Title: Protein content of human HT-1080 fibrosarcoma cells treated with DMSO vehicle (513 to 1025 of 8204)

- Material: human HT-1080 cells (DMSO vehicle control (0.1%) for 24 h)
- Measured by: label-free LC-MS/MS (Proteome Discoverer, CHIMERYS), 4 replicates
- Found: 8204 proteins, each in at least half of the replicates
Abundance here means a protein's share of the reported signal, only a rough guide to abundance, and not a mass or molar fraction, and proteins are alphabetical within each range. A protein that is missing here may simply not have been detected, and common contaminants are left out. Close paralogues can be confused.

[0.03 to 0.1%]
{"gene": "ABCF1", "protein_id": "Q8NE71"}
{"gene": "ACIN1", "protein_id": "Q9UKV3"}
{"gene": "ADAR", "protein_id": "P55265"}
{"gene": "ADH5", "protein_id": "P11766"}
{"gene": "AGPS", "protein_id": "O00116"}
{"gene": "AHNAK2", "protein_id": "Q8IVF2"}
{"gene": "AK2", "protein_id": "P54819"}
{"gene": "ANXA11", "protein_id": "P50995"}
{"gene": "CAVIN1", "protein_id": "Q6NZI2"}
{"gene": "CCAR2", "protein_id": "Q8N163"}
{"gene": "CDC42", "protein_id": "P60953"}
{"gene": "CPNE3", "protein_id": "O75131"}
{"gene": "CTSD", "protein_id": "P07339"}
{"gene": "CTTN", "protein_id": "Q14247"}
{"gene": "DDX27", "protein_id": "Q96GQ7"}
{"gene": "DDX42", "protein_id": "Q86XP3"}
{"gene": "DNAJA1", "protein_id": "P31689"}
{"gene": "DNAJC13", "protein_id": "O75165"}
{"gene": "EIF3H", "protein_id": "O15372"}
{"gene": "EIF4G2", "protein_id": "P78344"}
{"gene": "EIF5A", "protein_id": "P63241"}
{"gene": "ERO1A", "protein_id": "Q96HE7"}
{"gene": "FEN1", "protein_id": "P39748"}
{"gene": "FUBP3", "protein_id": "Q96I24"}
{"gene": "G6PD", "protein_id": "P11413"}
{"gene": "GLG1", "protein_id": "Q92896"}
{"gene": "HARS1", "protein_id": "P12081"}
{"gene": "HNRNPUL1", "protein_id": "Q9BUJ2"}
{"gene": "HSD17B4", "protein_id": "P51659"}
{"gene": "HUWE1", "protein_id": "Q7Z6Z7"}
{"gene": "KPNA2", "protein_id": "P52292"}
{"gene": "LCP1", "protein_id": "P13796"}
{"gene": "LMO7", "protein_id": "Q8WWI1"}
{"gene": "MAP4", "protein_id": "P27816"}
{"gene": "MAT2A", "protein_id": "P31153"}
{"gene": "MOGS", "protein_id": "Q13724"}
{"gene": "MPRIP", "protein_id": "Q6WCQ1"}
{"gene": "MTA2", "protein_id": "O94776"}
{"gene": "MYO1C", "protein_id": "O00159"}
{"gene": "NAT10", "protein_id": "Q9H0A0"}
{"gene": "NME1", "protein_id": "P15531"}
{"gene": "NRP1", "protein_id": "O14786"}
{"gene": "NUP155", "protein_id": "O75694"}
{"gene": "PAK2", "protein_id": "Q13177"}
{"gene": "PCBP2", "protein_id": "Q15366"}
{"gene": "PGM2", "protein_id": "Q96G03"}
{"gene": "PNN", "protein_id": "Q9H307"}
{"gene": "PNP", "protein_id": "P00491"}
{"gene": "PNPT1", "protein_id": "Q8TCS8"}
{"gene": "PPA1", "protein_id": "Q15181"}
{"gene": "PSAT1", "protein_id": "Q9Y617"}
{"gene": "PSPC1", "protein_id": "Q8WXF1"}
{"gene": "RAB14", "protein_id": "P61106"}
{"gene": "RBM25", "protein_id": "P49756"}
{"gene": "RPL34", "protein_id": "P49207"}
{"gene": "RPS15", "protein_id": "P62841"}
{"gene": "SEC22B", "protein_id": "O75396"}
{"gene": "SEC61A1", "protein_id": "P61619"}
{"gene": "SLC16A3", "protein_id": "O15427"}
{"gene": "SLC25A6", "protein_id": "P12236"}
{"gene": "SLC2A1", "protein_id": "P11166"}
{"gene": "SNRPB", "protein_id": "P14678"}
{"gene": "SON", "protein_id": "P18583"}
{"gene": "SRRT", "protein_id": "Q9BXP5"}
{"gene": "STT3A", "protein_id": "P46977"}
{"gene": "TOMM70", "protein_id": "O94826"}
{"gene": "TPP2", "protein_id": "P29144"}
{"gene": "TUBB6", "protein_id": "Q9BUF5"}
{"gene": "UAP1", "protein_id": "Q16222"}
{"gene": "UTP20", "protein_id": "O75691"}
{"gene": "XRN2", "protein_id": "Q9H0D6"}

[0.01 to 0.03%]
{"symbol": "ABCF2", "protein_id": "Q9UG63"}
{"symbol": "ACAA2", "protein_id": "P42765"}
{"symbol": "ACAD9", "protein_id": "Q9H845"}
{"symbol": "ACADM", "protein_id": "P11310"}
{"symbol": "ACSL4", "protein_id": "O60488"}
{"symbol": "ACTBL2", "protein_id": "Q562R1"}
{"symbol": "ACTL6A", "protein_id": "O96019"}
{"symbol": "ACTL8", "protein_id": "Q9H568"}
{"symbol": "ADSS2", "protein_id": "P30520"}
{"symbol": "AFG3L2", "protein_id": "Q9Y4W6"}
{"symbol": "AHCTF1", "protein_id": "Q8WYP5"}
{"symbol": "AIFM1", "protein_id": "O95831"}
{"symbol": "AIMP1", "protein_id": "Q12904"}
{"symbol": "AKAP12", "protein_id": "Q02952"}
{"symbol": "AKR1B1", "protein_id": "P15121"}
{"symbol": "ALDH7A1", "protein_id": "P49419"}
{"symbol": "ALDH9A1", "protein_id": "P49189"}
{"symbol": "ALYREF", "protein_id": "Q86V81"}
{"symbol": "ANXA3", "protein_id": "P12429"}
{"symbol": "ANXA7", "protein_id": "P20073"}
{"symbol": "AP1B1", "protein_id": "Q10567"}
{"symbol": "AP1M1", "protein_id": "Q9BXS5"}
{"symbol": "AP2A1", "protein_id": "O95782"}
{"symbol": "AP2B1", "protein_id": "P63010"}
{"symbol": "AP2M1", "protein_id": "Q96CW1"}
{"symbol": "AP3B1", "protein_id": "O00203"}
{"symbol": "AP3D1", "protein_id": "O14617"}
{"symbol": "APEX1", "protein_id": "P27695"}
{"symbol": "APRT", "protein_id": "P07741"}
{"symbol": "AQR", "protein_id": "O60306"}
{"symbol": "ARF4", "protein_id": "P18085"}
{"symbol": "ARHGDIB", "protein_id": "P52566"}
{"symbol": "ARHGEF2", "protein_id": "Q92974"}
{"symbol": "ARPC1A", "protein_id": "Q92747"}
{"symbol": "ARPC1B", "protein_id": "O15143"}
{"symbol": "ARPC3", "protein_id": "O15145"}
{"symbol": "ASCC3", "protein_id": "Q8N3C0"}
{"symbol": "ATP2B1", "protein_id": "P20020"}
{"symbol": "ATP5F1D", "protein_id": "P30049"}
{"symbol": "ATP5ME", "protein_id": "P56385"}
{"symbol": "ATP5PB", "protein_id": "P24539"}
{"symbol": "ATP5PD", "protein_id": "O75947"}
{"symbol": "ATP6V1B2", "protein_id": "P21281"}
{"symbol": "ATXN10", "protein_id": "Q9UBB4"}
{"symbol": "ATXN2L", "protein_id": "Q8WWM7"}
{"symbol": "BAG2", "protein_id": "O95816"}
{"symbol": "BANF1", "protein_id": "O75531"}
{"symbol": "BAZ1B", "protein_id": "Q9UIG0"}
{"symbol": "BCAP31", "protein_id": "P51572"}
{"symbol": "BCLAF1", "protein_id": "Q9NYF8"}
{"symbol": "BOP1", "protein_id": "Q14137"}
{"symbol": "BTF3", "protein_id": "P20290"}
{"symbol": "BUB3", "protein_id": "O43684"}
{"symbol": "BYSL", "protein_id": "Q13895"}
{"symbol": "BZW2", "protein_id": "Q9Y6E2"}
{"symbol": "CALD1", "protein_id": "Q05682"}
{"symbol": "CALM3", "protein_id": "P0DP25"}
{"symbol": "CAPN1", "protein_id": "P07384"}
{"symbol": "CARS1", "protein_id": "P49589"}
{"symbol": "CAV1", "protein_id": "Q03135"}
{"symbol": "CBR1", "protein_id": "P16152"}
{"symbol": "CBX3", "protein_id": "Q13185"}
{"symbol": "CCAR1", "protein_id": "Q8IX12"}
{"symbol": "CDC27", "protein_id": "P30260"}
{"symbol": "CDC5L", "protein_id": "Q99459"}
{"symbol": "CDK1", "protein_id": "P06493"}
{"symbol": "CEBPZ", "protein_id": "Q03701"}
{"symbol": "CENPF", "protein_id": "P49454"}
{"symbol": "CHERP", "protein_id": "Q8IWX8"}
{"symbol": "CHORDC1", "protein_id": "Q9UHD1"}
{"symbol": "CLIC4", "protein_id": "Q9Y696"}
{"symbol": "CLPX", "protein_id": "O76031"}
{"symbol": "CLUH", "protein_id": "O75153"}
{"symbol": "CNN3", "protein_id": "Q15417"}
{"symbol": "CNOT1", "protein_id": "A5YKK6"}
{"symbol": "COLGALT1", "protein_id": "Q8NBJ5"}
{"symbol": "COMT", "protein_id": "P21964"}
{"symbol": "COPS4", "protein_id": "Q9BT78"}
{"symbol": "CORO1B", "protein_id": "Q9BR76"}
{"symbol": "COTL1", "protein_id": "Q14019"}
{"symbol": "COX4I1", "protein_id": "P13073"}
{"symbol": "CPNE1", "protein_id": "Q99829"}
{"symbol": "CPOX", "protein_id": "P36551"}
{"symbol": "CPSF6", "protein_id": "Q16630"}
{"symbol": "CSNK2A1", "protein_id": "P68400"}
{"symbol": "CSRP1", "protein_id": "P21291"}
{"symbol": "CSTF3", "protein_id": "Q12996"}
{"symbol": "CTNNA1", "protein_id": "P35221"}
{"symbol": "CTNNB1", "protein_id": "P35222"}
{"symbol": "CTNND1", "protein_id": "O60716"}
{"symbol": "CTR9", "protein_id": "Q6PD62"}
{"symbol": "CUL4B", "protein_id": "Q13620"}
{"symbol": "CYB5R3", "protein_id": "P00387"}
{"symbol": "CYC1", "protein_id": "P08574"}
{"symbol": "CYCS", "protein_id": "P99999"}
{"symbol": "CYFIP1", "protein_id": "Q7L576"}
{"symbol": "CYP51A1", "protein_id": "Q16850"}
{"symbol": "DAD1", "protein_id": "P61803"}
{"symbol": "DARS2", "protein_id": "Q6PI48"}
{"symbol": "DAZAP1", "protein_id": "Q96EP5"}
{"symbol": "DBN1", "protein_id": "Q16643"}
{"symbol": "DCTN1", "protein_id": "Q14203"}
{"symbol": "DDX23", "protein_id": "Q9BUQ8"}
{"symbol": "DDX39B", "protein_id": "Q13838"}
{"symbol": "DDX3X", "protein_id": "O00571"}
{"symbol": "DDX47", "protein_id": "Q9H0S4"}
{"symbol": "DDX50", "protein_id": "Q9BQ39"}
{"symbol": "DDX6", "protein_id": "P26196"}
{"symbol": "DEK", "protein_id": "P35659"}
{"symbol": "DHX36", "protein_id": "Q9H2U1"}
{"symbol": "DIAPH1", "protein_id": "O60610"}
{"symbol": "DIS3", "protein_id": "Q9Y2L1"}
{"symbol": "DKC1", "protein_id": "O60832"}
{"symbol": "DLAT", "protein_id": "P10515"}
{"symbol": "DLD", "protein_id": "P09622"}
{"symbol": "DLST", "protein_id": "P36957"}
{"symbol": "DNAJA2", "protein_id": "O60884"}
{"symbol": "DNAJA3", "protein_id": "Q96EY1"}
{"symbol": "DNAJB11", "protein_id": "Q9UBS4"}
{"symbol": "DNAJC7", "protein_id": "Q99615"}
{"symbol": "DNM1L", "protein_id": "O00429"}
{"symbol": "DNMBP", "protein_id": "Q6XZF7"}
{"symbol": "DPYSL3", "protein_id": "Q14195"}
{"symbol": "DRG1", "protein_id": "Q9Y295"}
{"symbol": "DSTN", "protein_id": "P60981"}
{"symbol": "DTYMK", "protein_id": "P23919"}
{"symbol": "DUT", "protein_id": "P33316"}
{"symbol": "DYNC1I2", "protein_id": "Q13409"}
{"symbol": "EBNA1BP2", "protein_id": "Q99848"}
{"symbol": "ECPAS", "protein_id": "Q5VYK3"}
{"symbol": "EDC4", "protein_id": "Q6P2E9"}
{"symbol": "EEA1", "protein_id": "Q15075"}
{"symbol": "EFHD2", "protein_id": "Q96C19"}
{"symbol": "EHD1", "protein_id": "Q9H4M9"}
{"symbol": "EHD4", "protein_id": "Q9H223"}
{"symbol": "EIF3K", "protein_id": "Q9UBQ5"}
{"symbol": "EIF3M", "protein_id": "Q7L2H7"}
{"symbol": "EIF4A2", "protein_id": "Q14240"}
{"symbol": "EIF4B", "protein_id": "P23588"}
{"symbol": "EIF5", "protein_id": "P55010"}
{"symbol": "EMC1", "protein_id": "Q8N766"}
{"symbol": "EPB41L3", "protein_id": "Q9Y2J2"}
{"symbol": "ERP29", "protein_id": "P30040"}
{"symbol": "ERP44", "protein_id": "Q9BS26"}
{"symbol": "ESD", "protein_id": "P10768"}
{"symbol": "ESYT2", "protein_id": "A0FGR8"}
{"symbol": "ETFA", "protein_id": "P13804"}
{"symbol": "EXOSC10", "protein_id": "Q01780"}
{"symbol": "FADS2", "protein_id": "O95864"}
{"symbol": "FAF2", "protein_id": "Q96CS3"}
{"symbol": "FAM120A", "protein_id": "Q9NZB2"}
{"symbol": "FARSA", "protein_id": "Q9Y285"}
{"symbol": "FASTKD2", "protein_id": "Q9NYY8"}
{"symbol": "FDXR", "protein_id": "P22570"}
{"symbol": "FLII", "protein_id": "Q13045"}
{"symbol": "FLNC", "protein_id": "Q14315"}
{"symbol": "FNDC3B", "protein_id": "Q53EP0"}
{"symbol": "FUBP1", "protein_id": "Q96AE4"}
{"symbol": "FUS", "protein_id": "P35637"}
{"symbol": "GALNT2", "protein_id": "Q10471"}
{"symbol": "GAPVD1", "protein_id": "Q14C86"}
{"symbol": "GEMIN5", "protein_id": "Q8TEQ6"}
{"symbol": "GFPT2", "protein_id": "O94808"}
{"symbol": "GLO1", "protein_id": "Q04760"}
{"symbol": "GLRX3", "protein_id": "O76003"}
{"symbol": "GNAI2", "protein_id": "P04899"}
{"symbol": "GNAS", "protein_id": "Q5JWF2"}
{"symbol": "GNG12", "protein_id": "Q9UBI6"}
{"symbol": "GNL3", "protein_id": "Q9BVP2"}
{"symbol": "GOT1", "protein_id": "P17174"}
{"symbol": "GPS1", "protein_id": "Q13098"}
{"symbol": "GRPEL1", "protein_id": "Q9HAV7"}
{"symbol": "GSPT1", "protein_id": "P15170"}
{"symbol": "GTF3C4", "protein_id": "Q9UKN8"}
{"symbol": "H1-0", "protein_id": "P07305"}
{"symbol": "HACD3", "protein_id": "Q9P035"}
{"symbol": "HACL1", "protein_id": "Q9UJ83"}
{"symbol": "HCFC1", "protein_id": "P51610"}
{"symbol": "HDGF", "protein_id": "P51858"}
{"symbol": "HEXB", "protein_id": "P07686"}
{"symbol": "HM13", "protein_id": "Q8TCT9"}
{"symbol": "HMGB2", "protein_id": "P26583"}
{"symbol": "HMGCS1", "protein_id": "Q01581"}
{"symbol": "HNRNPA0", "protein_id": "Q13151"}
{"symbol": "HNRNPAB", "protein_id": "Q99729"}
{"symbol": "HP1BP3", "protein_id": "Q5SSJ5"}
{"symbol": "HSD17B10", "protein_id": "Q99714"}
{"symbol": "HSD17B12", "protein_id": "Q53GQ0"}
{"symbol": "IARS2", "protein_id": "Q9NSE4"}
{"symbol": "IDH1", "protein_id": "O75874"}
{"symbol": "IDH3A", "protein_id": "P50213"}
{"symbol": "IFI16", "protein_id": "Q16666"}
{"symbol": "IGF2BP1", "protein_id": "Q9NZI8"}
{"symbol": "IKBIP", "protein_id": "Q70UQ0"}
{"symbol": "INF2", "protein_id": "Q27J81"}
{"symbol": "IPO4", "protein_id": "Q8TEX9"}
{"symbol": "IPO9", "protein_id": "Q96P70"}
{"symbol": "ITGA3", "protein_id": "P26006"}
{"symbol": "ITGA5", "protein_id": "P08648"}
{"symbol": "ITGAV", "protein_id": "P06756"}
{"symbol": "ITPR3", "protein_id": "Q14573"}
{"symbol": "LAMB3", "protein_id": "Q13751"}
{"symbol": "LAMC1", "protein_id": "P11047"}
{"symbol": "LAMP1", "protein_id": "P11279"}
{"symbol": "LARP1", "protein_id": "Q6PKG0"}
{"symbol": "LARP4B", "protein_id": "Q92615"}
{"symbol": "LASP1", "protein_id": "Q14847"}
{"symbol": "LBR", "protein_id": "Q14739"}
{"symbol": "LMAN2", "protein_id": "Q12907"}
{"symbol": "LRRC47", "protein_id": "Q8N1G4"}
{"symbol": "LSG1", "protein_id": "Q9H089"}
{"symbol": "LTA4H", "protein_id": "P09960"}
{"symbol": "LUZP1", "protein_id": "Q86V48"}
{"symbol": "LYAR", "protein_id": "Q9NX58"}
{"symbol": "MAGEB2", "protein_id": "O15479"}
{"symbol": "MAGOHB", "protein_id": "Q96A72"}
{"symbol": "MAPRE1", "protein_id": "Q15691"}
{"symbol": "MBOAT7", "protein_id": "Q96N66"}
{"symbol": "MCAM", "protein_id": "P43121"}
{"symbol": "MDN1", "protein_id": "Q9NU22"}
{"symbol": "ME2", "protein_id": "P23368"}
{"symbol": "MESD", "protein_id": "Q14696"}
{"symbol": "MLEC", "protein_id": "Q14165"}
{"symbol": "MOV10", "protein_id": "Q9HCE1"}
{"symbol": "MRPS22", "protein_id": "P82650"}
{"symbol": "MRPS27", "protein_id": "Q92552"}
{"symbol": "MRTO4", "protein_id": "Q9UKD2"}
{"symbol": "MSH2", "protein_id": "P43246"}
{"symbol": "MSH6", "protein_id": "P52701"}
{"symbol": "MTCH2", "protein_id": "Q9Y6C9"}
{"symbol": "MTHFD1L", "protein_id": "Q6UB35"}
{"symbol": "MTHFD2", "protein_id": "P13995"}
{"symbol": "MYG1", "protein_id": "Q9HB07"}
{"symbol": "MYH10", "protein_id": "P35580"}
{"symbol": "MYO1B", "protein_id": "O43795"}
{"symbol": "NANS", "protein_id": "Q9NR45"}
{"symbol": "NAPA", "protein_id": "P54920"}
{"symbol": "NASP", "protein_id": "P49321"}
{"symbol": "NCAPD2", "protein_id": "Q15021"}
{"symbol": "NCBP1", "protein_id": "Q09161"}
{"symbol": "NCKAP1", "protein_id": "Q9Y2A7"}
{"symbol": "NCLN", "protein_id": "Q969V3"}
{"symbol": "NDUFS1", "protein_id": "P28331"}
{"symbol": "NDUFS3", "protein_id": "O75489"}
{"symbol": "NIBAN2", "protein_id": "Q96TA1"}
{"symbol": "NOC2L", "protein_id": "Q9Y3T9"}
{"symbol": "NOL6", "protein_id": "Q9H6R4"}
{"symbol": "NPC2", "protein_id": "P61916"}
{"symbol": "NT5C2", "protein_id": "P49902"}
{"symbol": "NUDT21", "protein_id": "O43809"}
{"symbol": "NUP107", "protein_id": "P57740"}
{"symbol": "NUP133", "protein_id": "Q8WUM0"}
{"symbol": "NUP153", "protein_id": "P49790"}
{"symbol": "NUP160", "protein_id": "Q12769"}
{"symbol": "NUP214", "protein_id": "P35658"}
{"symbol": "P3H1", "protein_id": "Q32P28"}
{"symbol": "P4HA1", "protein_id": "P13674"}
{"symbol": "PABPC4", "protein_id": "Q13310"}
{"symbol": "PDHA1", "protein_id": "P08559"}
{"symbol": "PDHB", "protein_id": "P11177"}
{"symbol": "PDLIM7", "protein_id": "Q9NR12"}
{"symbol": "PDS5A", "protein_id": "Q29RF7"}
{"symbol": "PDS5B", "protein_id": "Q9NTI5"}
{"symbol": "PEBP1", "protein_id": "P30086"}
{"symbol": "PELP1", "protein_id": "Q8IZL8"}
{"symbol": "PES1", "protein_id": "O00541"}
{"symbol": "PFAS", "protein_id": "O15067"}
{"symbol": "PFN2", "protein_id": "P35080"}
{"symbol": "PGAM5", "protein_id": "Q96HS1"}
{"symbol": "PGM1", "protein_id": "P36871"}
{"symbol": "PHGDH", "protein_id": "O43175"}
{"symbol": "PITRM1", "protein_id": "Q5JRX3"}
{"symbol": "PLAA", "protein_id": "Q9Y263"}
{"symbol": "PLIN3", "protein_id": "O60664"}
{"symbol": "PLOD1", "protein_id": "Q02809"}
{"symbol": "PLXNB2", "protein_id": "O15031"}
{"symbol": "PML", "protein_id": "P29590"}
{"symbol": "PMPCA", "protein_id": "Q10713"}
{"symbol": "PMPCB", "protein_id": "O75439"}
{"symbol": "POLR1A", "protein_id": "O95602"}
{"symbol": "POLR2A", "protein_id": "P24928"}
{"symbol": "POLR2B", "protein_id": "P30876"}
{"symbol": "POTEI", "protein_id": "P0CG38"}
{"symbol": "PPFIBP1", "protein_id": "Q86W92"}
{"symbol": "PPM1G", "protein_id": "O15355"}
{"symbol": "PPP1R12A", "protein_id": "O14974"}
{"symbol": "PRDX2", "protein_id": "P32119"}
{"symbol": "PRMT5", "protein_id": "O14744"}
{"symbol": "PRPF3", "protein_id": "O43395"}
{"symbol": "PRPF4", "protein_id": "O43172"}
{"symbol": "PRPF40A", "protein_id": "O75400"}
{"symbol": "PRRC2C", "protein_id": "Q9Y520"}
{"symbol": "PSIP1", "protein_id": "O75475"}
{"symbol": "PSMA1", "protein_id": "P25786"}
{"symbol": "PSMA4", "protein_id": "P25789"}
{"symbol": "PSMA5", "protein_id": "P28066"}
{"symbol": "PSMA6", "protein_id": "P60900"}
{"symbol": "PSMA7", "protein_id": "O14818"}
{"symbol": "PSMD14", "protein_id": "O00487"}
{"symbol": "PSMD7", "protein_id": "P51665"}
{"symbol": "PSMD8", "protein_id": "P48556"}
{"symbol": "PSME1", "protein_id": "Q06323"}
{"symbol": "PSME2", "protein_id": "Q9UL46"}
{"symbol": "PTPN1", "protein_id": "P18031"}
{"symbol": "PYGL", "protein_id": "P06737"}
{"symbol": "RAB10", "protein_id": "P61026"}
{"symbol": "RAB5C", "protein_id": "P51148"}
{"symbol": "RAC2", "protein_id": "P15153"}
{"symbol": "RAD21", "protein_id": "O60216"}
{"symbol": "RAD50", "protein_id": "Q92878"}
{"symbol": "RAI14", "protein_id": "Q9P0K7"}
{"symbol": "RALY", "protein_id": "Q9UKM9"}
{"symbol": "RBBP4", "protein_id": "Q09028"}
{"symbol": "RBBP7", "protein_id": "Q16576"}
{"symbol": "RBM12", "protein_id": "Q9NTZ6"}
{"symbol": "RBM39", "protein_id": "Q14498"}
{"symbol": "RCC2", "protein_id": "Q9P258"}
{"symbol": "RCN1", "protein_id": "Q15293"}
{"symbol": "RDX", "protein_id": "P35241"}
{"symbol": "RECQL", "protein_id": "P46063"}
{"symbol": "RFC1", "protein_id": "P35251"}
{"symbol": "RIF1", "protein_id": "Q5UIP0"}
{"symbol": "RNPS1", "protein_id": "Q15287"}
{"symbol": "RPL21", "protein_id": "P46778"}
{"symbol": "RPL28", "protein_id": "P46779"}
{"symbol": "RPLP1", "protein_id": "P05386"}
{"symbol": "RPS24", "protein_id": "P62847"}
{"symbol": "RPS27", "protein_id": "P42677"}
{"symbol": "RPS27L", "protein_id": "Q71UM5"}
{"symbol": "RRM1", "protein_id": "P23921"}
{"symbol": "RRS1", "protein_id": "Q15050"}
{"symbol": "RTRAF", "protein_id": "Q9Y224"}
{"symbol": "S100A6", "protein_id": "P06703"}
{"symbol": "SAE1", "protein_id": "Q9UBE0"}
{"symbol": "SAFB2", "protein_id": "Q14151"}
{"symbol": "SART1", "protein_id": "O43290"}
{"symbol": "SART3", "protein_id": "Q15020"}
{"symbol": "SCFD1", "protein_id": "Q8WVM8"}
{"symbol": "SCRIB", "protein_id": "Q14160"}
{"symbol": "SEC24C", "protein_id": "P53992"}
{"symbol": "SEC31A", "protein_id": "O94979"}
{"symbol": "SEC61B", "protein_id": "P60468"}
{"symbol": "SEC63", "protein_id": "Q9UGP8"}
{"symbol": "SEPTIN11", "protein_id": "Q9NVA2"}
{"symbol": "SEPTIN7", "protein_id": "Q16181"}
{"symbol": "SEPTIN9", "protein_id": "Q9UHD8"}
{"symbol": "SF3A3", "protein_id": "Q12874"}
{"symbol": "SFXN1", "protein_id": "Q9H9B4"}
{"symbol": "SLC1A5", "protein_id": "Q15758"}
{"symbol": "SLC25A13", "protein_id": "Q9UJS0"}
{"symbol": "SLC25A24", "protein_id": "Q6NUK1"}
{"symbol": "SLC4A1AP", "protein_id": "Q9BWU0"}
{"symbol": "SMARCA4", "protein_id": "P51532"}
{"symbol": "SMCHD1", "protein_id": "A6NHR9"}
{"symbol": "SMS", "protein_id": "P52788"}
{"symbol": "SMU1", "protein_id": "Q2TAY7"}
{"symbol": "SNRPD1", "protein_id": "P62314"}
{"symbol": "SNRPD3", "protein_id": "P62318"}
{"symbol": "SPTBN2", "protein_id": "O15020"}
{"symbol": "SRM", "protein_id": "P19623"}
{"symbol": "SRP54", "protein_id": "P61011"}
{"symbol": "SRP68", "protein_id": "Q9UHB9"}
{"symbol": "SRP72", "protein_id": "O76094"}
{"symbol": "SRSF11", "protein_id": "Q05519"}
{"symbol": "SRSF9", "protein_id": "Q13242"}
{"symbol": "SSR1", "protein_id": "P43307"}
{"symbol": "ST13", "protein_id": "P50502"}
{"symbol": "STAT1", "protein_id": "P42224"}
{"symbol": "STMN1", "protein_id": "P16949"}
{"symbol": "STUB1", "protein_id": "Q9UNE7"}
{"symbol": "SUB1", "protein_id": "P53999"}
{"symbol": "SUCLA2", "protein_id": "Q9P2R7"}
{"symbol": "SUCLG2", "protein_id": "Q96I99"}
{"symbol": "SUGT1", "protein_id": "Q9Y2Z0"}
{"symbol": "SUPT6H", "protein_id": "Q7KZ85"}
{"symbol": "SURF4", "protein_id": "O15260"}
{"symbol": "SYMPK", "protein_id": "Q92797"}
{"symbol": "TBL3", "protein_id": "Q12788"}
{"symbol": "TCERG1", "protein_id": "O14776"}
{"symbol": "TCOF1", "protein_id": "Q13428"}
{"symbol": "TECR", "protein_id": "Q9NZ01"}
{"symbol": "THBS1", "protein_id": "P07996"}
{"symbol": "TIMM44", "protein_id": "O43615"}
{"symbol": "TIMM50", "protein_id": "Q3ZCQ8"}
{"symbol": "TIMMDC1", "protein_id": "Q9NPL8"}
{"symbol": "TM9SF3", "protein_id": "Q9HD45"}
{"symbol": "TMED10", "protein_id": "P49755"}
{"symbol": "TMED9", "protein_id": "Q9BVK6"}
{"symbol": "TMEM214", "protein_id": "Q6NUQ4"}
{"symbol": "TMEM33", "protein_id": "P57088"}
{"symbol": "TMEM43", "protein_id": "Q9BTV4"}
{"symbol": "TMX3", "protein_id": "Q96JJ7"}
{"symbol": "TNPO1", "protein_id": "Q92973"}
{"symbol": "TOMM22", "protein_id": "Q9NS69"}
{"symbol": "TOMM40", "protein_id": "O96008"}
{"symbol": "TOP2B", "protein_id": "Q02880"}
{"symbol": "TP53BP1", "protein_id": "Q12888"}
{"symbol": "TPD52L2", "protein_id": "O43399"}
{"symbol": "TPM3", "protein_id": "P06753"}
{"symbol": "TPM4", "protein_id": "P67936"}
{"symbol": "TRA2B", "protein_id": "P62995"}
{"symbol": "TRIM25", "protein_id": "Q14258"}
{"symbol": "TRMT10C", "protein_id": "Q7L0Y3"}
{"symbol": "TTLL12", "protein_id": "Q14166"}
{"symbol": "TWF1", "protein_id": "Q12792"}
{"symbol": "TWF2", "protein_id": "Q6IBS0"}
{"symbol": "TXN", "protein_id": "P10599"}
{"symbol": "TXNL1", "protein_id": "O43396"}
{"symbol": "U2AF2", "protein_id": "P26368"}
{"symbol": "U2SURP", "protein_id": "O15042"}
{"symbol": "UBA2", "protein_id": "Q9UBT2"}
{"symbol": "UBA6", "protein_id": "A0AVT1"}
{"symbol": "UBAP2L", "protein_id": "Q14157"}
{"symbol": "UBE2K", "protein_id": "P61086"}
{"symbol": "UBE2M", "protein_id": "P61081"}
{"symbol": "UBR5", "protein_id": "O95071"}
{"symbol": "UBTF", "protein_id": "P17480"}
{"symbol": "UFL1", "protein_id": "O94874"}
{"symbol": "UGP2", "protein_id": "Q16851"}
{"symbol": "UMPS", "protein_id": "P11172"}
{"symbol": "UQCRC1", "protein_id": "P31930"}
{"symbol": "UQCRC2", "protein_id": "P22695"}
{"symbol": "USO1", "protein_id": "O60763"}
{"symbol": "USP14", "protein_id": "P54578"}
{"symbol": "USP5", "protein_id": "P45974"}
{"symbol": "UTP14A", "protein_id": "Q9BVJ6"}
{"symbol": "UTRN", "protein_id": "P46939"}
{"symbol": "VAPA", "protein_id": "Q9P0L0"}
{"symbol": "VPS35", "protein_id": "Q96QK1"}
{"symbol": "WDR12", "protein_id": "Q9GZL7"}
{"symbol": "WDR18", "protein_id": "Q9BV38"}
{"symbol": "WDR36", "protein_id": "Q8NI36"}
{"symbol": "XPO7", "protein_id": "Q9UIA9"}
{"symbol": "XPOT", "protein_id": "O43592"}
{"symbol": "YME1L1", "protein_id": "Q96TA2"}
{"symbol": "YWHAG", "protein_id": "P61981"}
{"symbol": "YWHAH", "protein_id": "Q04917"}
{"symbol": "ZC3HAV1", "protein_id": "Q7Z2W4"}
{"symbol": "ZFR", "protein_id": "Q96KR1"}
{"symbol": "ZNF326", "protein_id": "Q5BKZ1"}
{"symbol": "ZNF638", "protein_id": "Q14966"}
{"symbol": "ZYX", "protein_id": "Q15942"}